== Pseudomonas aeruginosa PA14_56530 (Putative beta-lactamase) ==

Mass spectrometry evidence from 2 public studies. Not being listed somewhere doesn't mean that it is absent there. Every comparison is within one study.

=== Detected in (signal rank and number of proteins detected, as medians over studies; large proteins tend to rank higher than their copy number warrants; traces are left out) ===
- pellicle biofilm: rank 940 of 1800 (1 study)
- cultured cells: rank 2800 of 4400 (1 study)

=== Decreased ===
- Pseudomonas aeruginosa UCBPP-PA14 cells in MOPS minimal medium | nutrient-replete growth vs 48 h nitrogen starvation | 3.1-fold (n=4)